# Protein content of human NCI-H441 papillary lung adenocarcinoma cells with lipase gene edits (1 to 344 of 7929)

NCI-H441 is a human papillary lung adenocarcinoma cell line. Using CRISPR-Cas9, lines were generated that lack adipose triglyceride lipase (ATGL) or monoglyceride lipase (MGL), the first and last enzymes of intracellular triglyceride breakdown, along with a non-targeting control. The whole-cell proteomes of these lines are combined on this page.

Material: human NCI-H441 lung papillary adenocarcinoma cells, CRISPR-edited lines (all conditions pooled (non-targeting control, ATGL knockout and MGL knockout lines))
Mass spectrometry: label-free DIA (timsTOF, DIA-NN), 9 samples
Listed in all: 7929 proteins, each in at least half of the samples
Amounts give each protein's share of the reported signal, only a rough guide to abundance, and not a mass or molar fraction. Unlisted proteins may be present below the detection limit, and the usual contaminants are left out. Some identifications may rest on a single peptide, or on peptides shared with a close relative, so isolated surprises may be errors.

| Rank | Gene | Protein | Amount (%) | Detected in |
| --- | --- | --- | --- | --- |
| 1 | H4C1 | Histone H4 | 0.69 | 9/9 |
| 2 | PPIA | Peptidyl-prolyl cis-trans isomerase A | 0.61 | 9/9 |
| 3 | KRT18 | Keratin, type I cytoskeletal 18 | 0.61 | 9/9 |
| 4 | ACTB/ACTG1 | Actin, cytoplasmic 1 | 0.51 | 9/9 |
| 5 | H2BC12L | Histone H2B type F-S | 0.5 | 9/9 |
| 6 | KRT19 | Keratin, type I cytoskeletal 19 | 0.47 | 9/9 |
| 7 | KRT7 | Keratin, type II cytoskeletal 7 | 0.46 | 9/9 |
| 8 | HSPA8 | Heat shock cognate 71 kDa protein | 0.43 | 9/9 |
| 9 | KRT8 | Keratin, type II cytoskeletal 8 | 0.42 | 9/9 |
| 10 | TUBB | Tubulin beta chain | 0.41 | 9/9 |
| 11 | MIF | Macrophage migration inhibitory factor | 0.4 | 9/9 |
| 12 | ENO1 | Alpha-enolase | 0.39 | 9/9 |
| 13 | PGK1 | Phosphoglycerate kinase 1 | 0.39 | 9/9 |
| 14 | HSP90AB1 | Heat shock protein HSP 90-beta | 0.37 | 9/9 |
| 15 | TUBA1C | Tubulin alpha-1C chain | 0.37 | 9/9 |
| 16 | CFL1 | Cofilin-1 | 0.36 | 9/9 |
| 17 | PKM | Pyruvate kinase PKM | 0.36 | 9/9 |
| 18 | MSN | Moesin | 0.35 | 9/9 |
| 19 | YWHAZ | 14-3-3 protein zeta/delta | 0.34 | 9/9 |
| 20 | RPS27A | Ubiquitin-ribosomal protein eS31 fusion protein | 0.34 | 9/9 |
| 21 | CAP1 | Adenylyl cyclase-associated protein 1 | 0.34 | 9/9 |
| 22 | H2AC18 | Histone H2A type 2-A | 0.33 | 9/9 |
| 23 | H1-4 | Histone H1.4 | 0.32 | 9/9 |
| 24 | LDHA | L-lactate dehydrogenase A chain | 0.32 | 9/9 |
| 25 | HSPB1 | Heat shock protein beta-1 | 0.32 | 9/9 |
| 26 | S100P | Protein S100-P | 0.3 | 9/9 |
| 27 | H1-5 | Histone H1.5 | 0.3 | 9/9 |
| 28 | GAPDH | Glyceraldehyde-3-phosphate dehydrogenase | 0.3 | 9/9 |
| 29 | HSPE1 | 10 kDa heat shock protein, mitochondrial | 0.3 | 9/9 |
| 30 | PLEC | Plectin | 0.29 | 9/9 |
| 31 | TAGLN2 | Transgelin-2 | 0.29 | 9/9 |
| 32 | LDHB | L-lactate dehydrogenase B chain | 0.27 | 9/9 |
| 33 | TPI1 | Triosephosphate isomerase | 0.27 | 9/9 |
| 34 | ANXA1 | Annexin A1 | 0.27 | 9/9 |
| 35 | ANXA2 | Annexin A2 | 0.26 | 9/9 |
| 36 | SLC25A5 | ADP/ATP translocase 2 | 0.26 | 9/9 |
| 37 | CRABP2 | Cellular retinoic acid-binding protein 2 | 0.25 | 9/9 |
| 38 | CLIC1 | Chloride intracellular channel protein 1 | 0.25 | 9/9 |
| 39 | HSP90B1 | Endoplasmin | 0.25 | 9/9 |
| 40 | RAN | GTP-binding nuclear protein Ran | 0.25 | 9/9 |
| 41 | RPL6 | Large ribosomal subunit protein eL6 | 0.24 | 9/9 |
| 42 | PFN1 | Profilin-1 | 0.24 | 9/9 |
| 43 | APRT | Adenine phosphoribosyltransferase | 0.24 | 9/9 |
| 44 | RPSA | Small ribosomal subunit protein uS2 | 0.24 | 9/9 |
| 45 | H2AC21 | Histone H2A type 2-B | 0.23 | 9/9 |
| 46 | LMNA | Prelamin-A/C | 0.23 | 9/9 |
| 47 | ALDOA | Fructose-bisphosphate aldolase A | 0.23 | 9/9 |
| 48 | CROCC | Rootletin | 0.23 | 9/9 |
| 49 | RPL23A | Large ribosomal subunit protein uL23 | 0.23 | 9/9 |
| 50 | MYL12A | Myosin regulatory light chain 12A | 0.23 | 9/9 |
| 51 | S100A6 | Protein S100-A6 | 0.23 | 9/9 |
| 52 | MVP | Major vault protein | 0.23 | 9/9 |
| 53 | PRDX1 | Peroxiredoxin-1 | 0.22 | 9/9 |
| 54 | EEF1A1/EEF1A1P5 | Elongation factor 1-alpha 1 | 0.22 | 9/9 |
| 55 | CCT8 | T-complex protein 1 subunit theta | 0.22 | 9/9 |
| 56 | MYH9 | Myosin-9 | 0.22 | 9/9 |
| 57 | YWHAE | 14-3-3 protein epsilon | 0.21 | 9/9 |
| 58 | PTGES3 | Prostaglandin E synthase 3 | 0.21 | 9/9 |
| 59 | TRAP1 | Heat shock protein 75 kDa, mitochondrial | 0.21 | 9/9 |
| 60 | RPS18 | Small ribosomal subunit protein uS13 | 0.21 | 9/9 |
| 61 | ASNS | Asparagine synthetase [glutamine-hydrolyzing] | 0.21 | 9/9 |
| 62 | MDH2 | Malate dehydrogenase, mitochondrial | 0.21 | 9/9 |
| 63 | TUBA4A | Tubulin alpha-4A chain | 0.2 | 9/9 |
| 64 | HSPA5 | Endoplasmic reticulum chaperone BiP | 0.2 | 9/9 |
| 65 | EIF4A1 | Eukaryotic initiation factor 4A-I | 0.2 | 9/9 |
| 66 | NME2 | Nucleoside diphosphate kinase B | 0.2 | 9/9 |
| 67 | NAMPT | Nicotinamide phosphoribosyltransferase | 0.19 | 9/9 |
| 68 | PGAM1 | Phosphoglycerate mutase 1 | 0.19 | 9/9 |
| 69 | AHCY | Adenosylhomocysteinase | 0.19 | 9/9 |
| 70 | SRSF3 | Serine/arginine-rich splicing factor 3 | 0.19 | 9/9 |
| 71 | RPS9 | Small ribosomal subunit protein uS4 | 0.19 | 9/9 |
| 72 | LGALS1 | Galectin-1 | 0.19 | 9/9 |
| 73 | MYL6 | Myosin light polypeptide 6 | 0.19 | 9/9 |
| 74 | RPL27A | Large ribosomal subunit protein uL15 | 0.19 | 9/9 |
| 75 | AHNAK | Neuroblast differentiation-associated protein AHNAK | 0.18 | 9/9 |
| 76 | STIP1 | Stress-induced-phosphoprotein 1 | 0.18 | 9/9 |
| 77 | P4HB | Protein disulfide-isomerase | 0.18 | 9/9 |
| 78 | PLS3 | Plastin-3 | 0.18 | 9/9 |
| 79 | FLNA | Filamin-A | 0.17 | 9/9 |
| 80 | PDIA3 | Protein disulfide-isomerase A3 | 0.17 | 9/9 |
| 81 | MTHFD1 | C-1-tetrahydrofolate synthase, cytoplasmic | 0.17 | 9/9 |
| 82 | HNRNPA2B1 | Heterogeneous nuclear ribonucleoproteins A2/B1 | 0.17 | 9/9 |
| 83 | LGALS3 | Galectin-3 | 0.17 | 9/9 |
| 84 | EEF1G | Elongation factor 1-gamma | 0.17 | 9/9 |
| 85 | HSPA9 | Stress-70 protein, mitochondrial | 0.17 | 9/9 |
| 86 | RPS8 | Small ribosomal subunit protein eS8 | 0.17 | 9/9 |
| 87 | HNRNPC | Heterogeneous nuclear ribonucleoproteins C1/C2 | 0.16 | 9/9 |
| 88 | RPS28 | Small ribosomal subunit protein eS28 | 0.16 | 9/9 |
| 89 | PAICS | Bifunctional phosphoribosylaminoimidazole carboxylase/phosphoribosylaminoimidazole succinocarboxamide synthetase | 0.16 | 9/9 |
| 90 | XRCC5 | X-ray repair cross-complementing protein 5 | 0.16 | 9/9 |
| 91 | SLC25A3 | Solute carrier family 25 member 3 | 0.16 | 9/9 |
| 92 | ERP29 | Endoplasmic reticulum resident protein 29 | 0.16 | 9/9 |
| 93 | RPS3A | Small ribosomal subunit protein eS1 | 0.16 | 9/9 |
| 94 | PARK7 | Parkinson disease protein 7 | 0.16 | 9/9 |
| 95 | ATP5F1A | ATP synthase F(1) complex subunit alpha, mitochondrial | 0.16 | 9/9 |
| 96 | EEF1D | Elongation factor 1-delta | 0.15 | 9/9 |
| 97 | HNRNPK | Heterogeneous nuclear ribonucleoprotein K | 0.15 | 9/9 |
| 98 | EEF2 | Elongation factor 2 | 0.15 | 9/9 |
| 99 | RPS6 | Small ribosomal subunit protein eS6 | 0.15 | 9/9 |
| 100 | HSPD1 | 60 kDa heat shock protein, mitochondrial | 0.15 | 9/9 |
| 101 | HNRNPM | Heterogeneous nuclear ribonucleoprotein M | 0.15 | 9/9 |
| 102 | TKT | Transketolase | 0.15 | 9/9 |
| 103 | HNRNPU | Heterogeneous nuclear ribonucleoprotein U | 0.15 | 9/9 |
| 104 | CALR | Calreticulin | 0.15 | 9/9 |
| 105 | KATNAL2 | Katanin p60 ATPase-containing subunit A-like 2 | 0.15 | 9/9 |
| 106 | RPL13 | Large ribosomal subunit protein eL13 | 0.15 | 9/9 |
| 107 | TUBB4B | Tubulin beta-4B chain | 0.15 | 9/9 |
| 108 | RPL26 | Large ribosomal subunit protein uL24 | 0.15 | 9/9 |
| 109 | PRDX6 | Peroxiredoxin-6 | 0.15 | 9/9 |
| 110 | HNRNPA1 | Heterogeneous nuclear ribonucleoprotein A1 | 0.14 | 9/9 |
| 111 | DDX17 | Probable ATP-dependent RNA helicase DDX17 | 0.14 | 9/9 |
| 112 | VCP | Transitional endoplasmic reticulum ATPase | 0.14 | 9/9 |
| 113 | EZR | Ezrin | 0.14 | 9/9 |
| 114 | HSPA1A/HSPA1B | Heat shock 70 kDa protein 1A | 0.14 | 9/9 |
| 115 | MT-CO2 | Cytochrome c oxidase subunit 2 | 0.14 | 9/9 |
| 116 | HNRNPH1 | Heterogeneous nuclear ribonucleoprotein H | 0.14 | 9/9 |
| 117 | RPL4 | Large ribosomal subunit protein uL4 | 0.14 | 9/9 |
| 118 | STMN1 | Stathmin | 0.14 | 9/9 |
| 119 | RPS3 | Small ribosomal subunit protein uS3 | 0.14 | 9/9 |
| 120 | IDH1 | Isocitrate dehydrogenase [NADP] cytoplasmic | 0.14 | 9/9 |
| 121 | S100A10 | Protein S100-A10 | 0.14 | 9/9 |
| 122 | WDR1 | WD repeat-containing protein 1 | 0.13 | 9/9 |
| 123 | TXNDC17 | Thioredoxin domain-containing protein 17 | 0.13 | 9/9 |
| 124 | TPM4 | Tropomyosin alpha-4 chain | 0.13 | 9/9 |
| 125 | DDOST | Dolichyl-diphosphooligosaccharide--protein glycosyltransferase 48 kDa subunit | 0.13 | 9/9 |
| 126 | DDX39B | Spliceosome RNA helicase DDX39B | 0.13 | 9/9 |
| 127 | MDH1 | Malate dehydrogenase, cytoplasmic | 0.13 | 9/9 |
| 128 | RTN4 | Reticulon-4 | 0.13 | 9/9 |
| 129 | AGR2 | Anterior gradient protein 2 homolog | 0.13 | 9/9 |
| 130 | PDIA4 | Protein disulfide-isomerase A4 | 0.13 | 9/9 |
| 131 | ATP1B1 | Sodium/potassium-transporting ATPase subunit beta-1 | 0.13 | 9/9 |
| 132 | PHB1 | Prohibitin 1 | 0.13 | 9/9 |
| 133 | H2AZ1/H2AZ2 | Histone H2A.Z | 0.13 | 9/9 |
| 134 | RPS14 | Small ribosomal subunit protein uS11 | 0.13 | 9/9 |
| 135 | CANX | Calnexin | 0.13 | 9/9 |
| 136 | ACTN4 | Alpha-actinin-4 | 0.13 | 9/9 |
| 137 | CTTN | Src substrate cortactin | 0.13 | 9/9 |
| 138 | RPS25 | Small ribosomal subunit protein eS25 | 0.13 | 9/9 |
| 139 | CSTB | Cystatin-B | 0.12 | 9/9 |
| 140 | RPL14 | Large ribosomal subunit protein eL14 | 0.12 | 9/9 |
| 141 | SYNCRIP | Heterogeneous nuclear ribonucleoprotein Q | 0.12 | 9/9 |
| 142 | PCBP1 | Poly(rC)-binding protein 1 | 0.12 | 9/9 |
| 143 | FASN | Fatty acid synthase | 0.12 | 9/9 |
| 144 | PABPC1 | Polyadenylate-binding protein 1 | 0.12 | 9/9 |
| 145 | CMPK1 | UMP-CMP kinase | 0.12 | 9/9 |
| 146 | TUFM | Elongation factor Tu, mitochondrial | 0.12 | 9/9 |
| 147 | GSTP1 | Glutathione S-transferase P | 0.12 | 9/9 |
| 148 | ZNF148 | Zinc finger protein 148 | 0.12 | 9/9 |
| 149 | RPL9 | Large ribosomal subunit protein uL6 | 0.12 | 9/9 |
| 150 | RPL18 | Large ribosomal subunit protein eL18 | 0.12 | 9/9 |
| 151 | RPLP1 | Large ribosomal subunit protein P1 | 0.11 | 9/9 |
| 152 | PCBP2 | Poly(rC)-binding protein 2 | 0.11 | 9/9 |
| 153 | BANF1 | Barrier-to-autointegration factor | 0.11 | 9/9 |
| 154 | RPLP2 | Large ribosomal subunit protein P2 | 0.11 | 9/9 |
| 155 | MUC1 | Mucin-1 | 0.11 | 9/9 |
| 156 | ANXA3 | Annexin A3 | 0.11 | 9/9 |
| 157 | ATP5F1B | ATP synthase F(1) complex subunit beta, mitochondrial | 0.11 | 9/9 |
| 158 | RAB1B | Ras-related protein Rab-1B | 0.11 | 9/9 |
| 159 | TUBB3 | Tubulin beta-3 chain | 0.11 | 9/9 |
| 160 | DHX9 | ATP-dependent RNA helicase A | 0.11 | 9/9 |
| 161 | MAL2 | Protein MAL2 | 0.11 | 9/9 |
| 162 | NAP1L1 | Nucleosome assembly protein 1-like 1 | 0.11 | 9/9 |
| 163 | SERPINB6 | Serpin B6 | 0.11 | 9/9 |
| 164 | SMARCA4 | SWI/SNF-related matrix-associated actin-dependent regulator of chromatin subfamily A member 4 | 0.11 | 9/9 |
| 165 | HNRNPD | Heterogeneous nuclear ribonucleoprotein D0 | 0.11 | 9/9 |
| 166 | PYGB | Glycogen phosphorylase, brain form | 0.11 | 9/9 |
| 167 | RPS16 | Small ribosomal subunit protein uS9 | 0.11 | 9/9 |
| 168 | CTSB | Cathepsin B | 0.11 | 9/9 |
| 169 | TOP1 | DNA topoisomerase 1 | 0.11 | 9/9 |
| 170 | SERPINH1 | Serpin H1 | 0.11 | 9/9 |
| 171 | H3-3A | Histone H3.3 | 0.1 | 9/9 |
| 172 | HP1BP3 | Heterochromatin protein 1-binding protein 3 | 0.1 | 9/9 |
| 173 | LRRC59 | Leucine-rich repeat-containing protein 59 | 0.1 | 9/9 |
| 174 | RPS15A | Small ribosomal subunit protein uS8 | 0.1 | 9/9 |
| 175 | PRDX5 | Peroxiredoxin-5, mitochondrial | 0.1 | 9/9 |
| 176 | H2BC20P/H2BC19P | Putative histone H2B type 2-C | 0.1 | 9/9 |
| 177 | NPEPPS | Puromycin-sensitive aminopeptidase | 0.1 | 9/9 |
| 178 | BSG | Basigin | 0.1 | 9/9 |
| 179 | LGALS3BP | Galectin-3-binding protein | 0.1 | 9/9 |
| 180 | PEBP1 | Phosphatidylethanolamine-binding protein 1 | 0.1 | 9/9 |
| 181 | ASPH | Aspartyl/asparaginyl beta-hydroxylase | 0.1 | 9/9 |
| 182 | MACROH2A1 | Core histone macro-H2A.1 | 0.1 | 9/9 |
| 183 | HSP90AA1 | Heat shock protein HSP 90-alpha | 0.1 | 9/9 |
| 184 | TLN1 | Talin-1 | 0.1 | 9/9 |
| 185 | UBE2I | SUMO-conjugating enzyme UBC9 | 0.1 | 9/9 |
| 186 | RPL3 | Large ribosomal subunit protein uL3 | 0.1 | 9/9 |
| 187 | EIF4G1 | Eukaryotic translation initiation factor 4 gamma 1 | 0.1 | 9/9 |
| 188 | SOD1 | Superoxide dismutase [Cu-Zn] | 0.099 | 9/9 |
| 189 | RPS21 | Small ribosomal subunit protein eS21 | 0.099 | 9/9 |
| 190 | PAFAH1B3 | Platelet-activating factor acetylhydrolase IB subunit alpha1 | 0.099 | 9/9 |
| 191 | RPL29 | Large ribosomal subunit protein eL29 | 0.099 | 9/9 |
| 192 | RPL17 | Large ribosomal subunit protein uL22 | 0.098 | 9/9 |
| 193 | DHFR | Dihydrofolate reductase | 0.097 | 9/9 |
| 194 | RPL11 | Large ribosomal subunit protein uL5 | 0.097 | 9/9 |
| 195 | FAU | Ubiquitin-like FUBI-ribosomal protein eS30 fusion protein | 0.097 | 9/9 |
| 196 | PDIA6 | Protein disulfide-isomerase A6 | 0.097 | 9/9 |
| 197 | ERO1A | ERO1-like protein alpha | 0.097 | 9/9 |
| 198 | MCM5 | DNA replication licensing factor MCM5 | 0.095 | 9/9 |
| 199 | RPL22 | Large ribosomal subunit protein eL22 | 0.095 | 9/9 |
| 200 | RPL12 | Large ribosomal subunit protein uL11 | 0.095 | 9/9 |
| 201 | RAC1 | Ras-related C3 botulinum toxin substrate 1 | 0.095 | 9/9 |
| 202 | RPS2 | Small ribosomal subunit protein uS5 | 0.094 | 9/9 |
| 203 | ARPC4 | Actin-related protein 2/3 complex subunit 4 | 0.094 | 9/9 |
| 204 | RCC1 | Regulator of chromosome condensation | 0.094 | 9/9 |
| 205 | PRDX3 | Thioredoxin-dependent peroxide reductase, mitochondrial | 0.094 | 9/9 |
| 206 | GSTO1 | Glutathione S-transferase omega-1 | 0.093 | 9/9 |
| 207 | CAPZA1 | F-actin-capping protein subunit alpha-1 | 0.093 | 9/9 |
| 208 | RPN1 | Dolichyl-diphosphooligosaccharide--protein glycosyltransferase subunit 1 | 0.093 | 9/9 |
| 209 | NCL | Nucleolin | 0.093 | 9/9 |
| 210 | RACK1 | Small ribosomal subunit protein RACK1 | 0.093 | 9/9 |
| 211 | LMNB1 | Lamin-B1 | 0.091 | 9/9 |
| 212 | GNAI2 | Guanine nucleotide-binding protein G(i) subunit alpha-2 | 0.091 | 9/9 |
| 213 | S100A11 | Protein S100-A11 | 0.09 | 9/9 |
| 214 | RPS4X | Small ribosomal subunit protein eS4, X isoform | 0.09 | 9/9 |
| 215 | PARP1 | Poly [ADP-ribose] polymerase 1 | 0.09 | 9/9 |
| 216 | SNRNP70 | U1 small nuclear ribonucleoprotein 70 kDa | 0.089 | 9/9 |
| 217 | NOD2 | Nucleotide-binding oligomerization domain-containing protein 2 | 0.088 | 8/9 |
| 218 | HMGA1 | High mobility group protein HMG-I/HMG-Y | 0.088 | 9/9 |
| 219 | MAP4 | Microtubule-associated protein 4 | 0.088 | 9/9 |
| 220 | CSE1L | Exportin-2 | 0.087 | 9/9 |
| 221 | RPS19 | Small ribosomal subunit protein eS19 | 0.086 | 9/9 |
| 222 | SND1 | Staphylococcal nuclease domain-containing protein 1 | 0.086 | 9/9 |
| 223 | TFRC | Transferrin receptor protein 1 | 0.086 | 9/9 |
| 224 | SERPINB1 | Leukocyte elastase inhibitor | 0.085 | 9/9 |
| 225 | GANAB | Neutral alpha-glucosidase AB | 0.085 | 9/9 |
| 226 | RPL10A | Large ribosomal subunit protein uL1 | 0.085 | 9/9 |
| 227 | GLO1 | Lactoylglutathione lyase | 0.084 | 9/9 |
| 228 | RPL24 | Large ribosomal subunit protein eL24 | 0.084 | 9/9 |
| 229 | SFPQ | Splicing factor, proline- and glutamine-rich | 0.084 | 9/9 |
| 230 | YBX1 | Y-box-binding protein 1 | 0.083 | 9/9 |
| 231 | RHOA | Transforming protein RhoA | 0.083 | 9/9 |
| 232 | SEPTIN2 | Septin-2 | 0.083 | 9/9 |
| 233 | RPL15 | Large ribosomal subunit protein eL15 | 0.083 | 9/9 |
| 234 | NPM1 | Nucleophosmin | 0.083 | 9/9 |
| 235 | PHB2 | Prohibitin-2 | 0.082 | 9/9 |
| 236 | FKBP2 | Peptidyl-prolyl cis-trans isomerase FKBP2 | 0.082 | 9/9 |
| 237 | RBBP7 | Histone-binding protein RBBP7 | 0.082 | 9/9 |
| 238 | PRPS1 | Ribose-phosphate pyrophosphokinase 1 | 0.082 | 9/9 |
| 239 | RPL7 | Large ribosomal subunit protein uL30 | 0.082 | 9/9 |
| 240 | SRSF9 | Serine/arginine-rich splicing factor 9 | 0.081 | 9/9 |
| 241 | RPL30 | Large ribosomal subunit protein eL30 | 0.08 | 9/9 |
| 242 | VDAC2 | Non-selective voltage-gated ion channel VDAC2 | 0.08 | 9/9 |
| 243 | DARS1 | Aspartate--tRNA ligase, cytoplasmic | 0.079 | 9/9 |
| 244 | FLNB | Filamin-B | 0.079 | 9/9 |
| 245 | RPL35A | Large ribosomal subunit protein eL33 | 0.079 | 9/9 |
| 246 | TRIM28 | Transcription intermediary factor 1-beta | 0.078 | 9/9 |
| 247 | TUBB2A | Tubulin beta-2A chain | 0.077 | 9/9 |
| 248 | ANP32B | Acidic leucine-rich nuclear phosphoprotein 32 family member B | 0.077 | 9/9 |
| 249 | RUVBL1 | RuvB-like 1 | 0.077 | 9/9 |
| 250 | NME1 | Nucleoside diphosphate kinase A | 0.076 | 9/9 |
| 251 | RPL31 | Large ribosomal subunit protein eL31 | 0.076 | 9/9 |
| 252 | NDUFV2 | NADH dehydrogenase [ubiquinone] flavoprotein 2, mitochondrial | 0.076 | 9/9 |
| 253 | OAT | Ornithine aminotransferase, mitochondrial | 0.076 | 9/9 |
| 254 | RPL7A | Large ribosomal subunit protein eL8 | 0.076 | 9/9 |
| 255 | CALU | Calumenin | 0.075 | 9/9 |
| 256 | SUMO2 | Small ubiquitin-related modifier 2 | 0.075 | 9/9 |
| 257 | CAPN1 | Calpain-1 catalytic subunit | 0.075 | 9/9 |
| 258 | ATP2A2 | Sarcoplasmic/endoplasmic reticulum calcium ATPase 2 | 0.074 | 9/9 |
| 259 | KRAS | GTPase KRas | 0.074 | 9/9 |
| 260 | DDX3X | ATP-dependent RNA helicase DDX3X | 0.074 | 9/9 |
| 261 | NONO | Non-POU domain-containing octamer-binding protein | 0.074 | 9/9 |
| 262 | ARF4 | ADP-ribosylation factor 4 | 0.074 | 9/9 |
| 263 | ALDH2 | Aldehyde dehydrogenase, mitochondrial | 0.074 | 9/9 |
| 264 | PPIB | Peptidyl-prolyl cis-trans isomerase B | 0.074 | 9/9 |
| 265 | CAND1 | Cullin-associated NEDD8-dissociated protein 1 | 0.074 | 9/9 |
| 266 | XRCC6 | X-ray repair cross-complementing protein 6 | 0.074 | 9/9 |
| 267 | NQO1 | NAD(P)H dehydrogenase [quinone] 1 | 0.073 | 9/9 |
| 268 | SYPL1 | Synaptophysin-like protein 1 | 0.073 | 9/9 |
| 269 | CCN1 | CCN family member 1 | 0.073 | 9/9 |
| 270 | TMPO | Lamina-associated polypeptide 2, isoform alpha | 0.073 | 9/9 |
| 271 | KPNB1 | Importin subunit beta-1 | 0.073 | 9/9 |
| 272 | RPS12 | Small ribosomal subunit protein eS12 | 0.073 | 9/9 |
| 273 | PSME1 | Proteasome activator complex subunit 1 | 0.072 | 9/9 |
| 274 | CS | Citrate synthase, mitochondrial | 0.072 | 9/9 |
| 275 | PRKCSH | Glucosidase 2 subunit beta | 0.072 | 9/9 |
| 276 | CCT6A | T-complex protein 1 subunit zeta | 0.072 | 9/9 |
| 277 | RAB7A | Ras-related protein Rab-7a | 0.072 | 9/9 |
| 278 | DSG2 | Desmoglein-2 | 0.072 | 9/9 |
| 279 | TPD52L2 | Tumor protein D54 | 0.072 | 9/9 |
| 280 | ACLY | ATP-citrate synthase | 0.071 | 9/9 |
| 281 | IQGAP1 | Ras GTPase-activating-like protein IQGAP1 | 0.071 | 9/9 |
| 282 | ETF1 | Eukaryotic peptide chain release factor subunit 1 | 0.071 | 9/9 |
| 283 | CLTC | Clathrin heavy chain 1 | 0.07 | 9/9 |
| 284 | FUS | RNA-binding protein FUS | 0.07 | 9/9 |
| 285 | RPS13 | Small ribosomal subunit protein uS15 | 0.07 | 9/9 |
| 286 | TGFBI | Transforming growth factor-beta-induced protein ig-h3 | 0.07 | 9/9 |
| 287 | ARL6IP5 | PRA1 family protein 3 | 0.07 | 9/9 |
| 288 | CAPN2 | Calpain-2 catalytic subunit | 0.07 | 9/9 |
| 289 | PSMD11 | 26S proteasome non-ATPase regulatory subunit 11 | 0.069 | 9/9 |
| 290 | SUB1 | Activated RNA polymerase II transcriptional coactivator p15 | 0.069 | 9/9 |
| 291 | PPP2CB | Serine/threonine-protein phosphatase 2A catalytic subunit beta isoform | 0.069 | 9/9 |
| 292 | VAT1 | Synaptic vesicle membrane protein VAT-1 homolog | 0.068 | 9/9 |
| 293 | AARS1 | Alanine--tRNA ligase, cytoplasmic | 0.068 | 9/9 |
| 294 | VDAC3 | Non-selective voltage-gated ion channel VDAC3 | 0.067 | 9/9 |
| 295 | PSMC3 | 26S proteasome regulatory subunit 6A | 0.067 | 9/9 |
| 296 | RPLP0 | Large ribosomal subunit protein uL10 | 0.067 | 9/9 |
| 297 | RALY | RNA-binding protein Raly | 0.067 | 9/9 |
| 298 | PPP2R1A | Serine/threonine-protein phosphatase 2A 65 kDa regulatory subunit A alpha isoform | 0.067 | 9/9 |
| 299 | CDH1 | Cadherin-1 | 0.067 | 9/9 |
| 300 | RNH1 | Ribonuclease inhibitor | 0.066 | 9/9 |
| 301 | GPI | Glucose-6-phosphate isomerase | 0.066 | 9/9 |
| 302 | EIF4H | Eukaryotic translation initiation factor 4H | 0.066 | 9/9 |
| 303 | RAB11A | Ras-related protein Rab-11A | 0.066 | 9/9 |
| 304 | GDI2 | Rab GDP dissociation inhibitor beta | 0.066 | 9/9 |
| 305 | CCT4 | T-complex protein 1 subunit delta | 0.066 | 9/9 |
| 306 | RPL27 | Large ribosomal subunit protein eL27 | 0.066 | 9/9 |
| 307 | SRM | Spermidine synthase | 0.065 | 9/9 |
| 308 | DLD | Dihydrolipoyl dehydrogenase, mitochondrial | 0.065 | 9/9 |
| 309 | ILF3 | Interleukin enhancer-binding factor 3 | 0.065 | 9/9 |
| 310 | RPL23 | Large ribosomal subunit protein uL14 | 0.065 | 9/9 |
| 311 | ST13 | Hsc70-interacting protein | 0.064 | 9/9 |
| 312 | ARHGDIA | Rho GDP-dissociation inhibitor 1 | 0.064 | 9/9 |
| 313 | LTA4H | Leukotriene A-4 hydrolase | 0.064 | 9/9 |
| 314 | COPA | Coatomer subunit alpha | 0.064 | 9/9 |
| 315 | EIF5A | Eukaryotic translation initiation factor 5A-1 | 0.064 | 9/9 |
| 316 | CTH | Cystathionine gamma-lyase | 0.064 | 9/9 |
| 317 | SSR1 | Translocon-associated protein subunit alpha | 0.064 | 9/9 |
| 318 | CAST | Calpastatin | 0.064 | 9/9 |
| 319 | COX7A2 | Cytochrome c oxidase subunit 7A2, mitochondrial | 0.064 | 9/9 |
| 320 | RPL21 | Large ribosomal subunit protein eL21 | 0.064 | 9/9 |
| 321 | SRSF1 | Serine/arginine-rich splicing factor 1 | 0.063 | 9/9 |
| 322 | GORASP2 | Golgi reassembly-stacking protein 2 | 0.063 | 9/9 |
| 323 | ARHGDIB | Rho GDP-dissociation inhibitor 2 | 0.063 | 9/9 |
| 324 | PSMC2 | 26S proteasome regulatory subunit 7 | 0.063 | 9/9 |
| 325 | ANP32A | Acidic leucine-rich nuclear phosphoprotein 32 family member A | 0.062 | 9/9 |
| 326 | SRI | Sorcin | 0.062 | 9/9 |
| 327 | COX4I1 | Cytochrome c oxidase subunit 4 isoform 1, mitochondrial | 0.062 | 9/9 |
| 328 | ALCAM | CD166 antigen | 0.062 | 9/9 |
| 329 | SH3BGRL3 | SH3 domain-binding glutamic acid-rich-like protein 3 | 0.062 | 9/9 |
| 330 | SRSF6 | Serine/arginine-rich splicing factor 6 | 0.061 | 9/9 |
| 331 | MYL9 | Myosin regulatory light polypeptide 9 | 0.061 | 9/9 |
| 332 | CCT3 | T-complex protein 1 subunit gamma | 0.061 | 9/9 |
| 333 | FBL | rRNA 2'-O-methyltransferase fibrillarin | 0.061 | 9/9 |
| 334 | AIP | AH receptor-interacting protein | 0.06 | 9/9 |
| 335 | TCP1 | T-complex protein 1 subunit alpha | 0.06 | 9/9 |
| 336 | RPL36 | Large ribosomal subunit protein eL36 | 0.06 | 9/9 |
| 337 | ANXA5 | Annexin A5 | 0.06 | 9/9 |
| 338 | DDT | D-dopachrome decarboxylase | 0.06 | 9/9 |
| 339 | LASP1 | LIM and SH3 domain protein 1 | 0.06 | 9/9 |
| 340 | TIMM13 | Mitochondrial import inner membrane translocase subunit Tim13 | 0.06 | 9/9 |
| 341 | TMSB10 | Thymosin beta-10 | 0.06 | 9/9 |
| 342 | TPM3 | Tropomyosin alpha-3 chain | 0.059 | 9/9 |
| 343 | VARS1 | Valine--tRNA ligase | 0.059 | 9/9 |
| 344 | SET | Protein SET | 0.059 | 9/9 |

Keratins KRT18, KRT19, KRT7 and KRT8 are among the most abundant proteins, marking an epithelial line. S100P and the retinoic acid carrier CRABP2 also rank high.